## 5-AMP-activated protein kinase catalytic subunit alpha, putative (Tb927.3.4560) in Trypanosoma brucei

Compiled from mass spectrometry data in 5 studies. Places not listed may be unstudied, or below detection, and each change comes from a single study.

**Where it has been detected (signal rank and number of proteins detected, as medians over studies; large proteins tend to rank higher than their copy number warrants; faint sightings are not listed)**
- bloodstream-form parasites (Trypanosoma brucei brucei with Mus musculus): no. 2700 of 5300 (1 study)
- bloodstream form: no. 2400 of 3900 (1 study)
- cultured cells: no. 2300 of 3600 (2 studies, 2300 to 2400)

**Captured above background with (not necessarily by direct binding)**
- PABP1-TurboID pull-down vs untagged wild-type control — streptavidin pull-downs of biotinylated proteins from Trypanosoma brucei bloodstream-form cells — quantified only in PABP1 bait (n=3)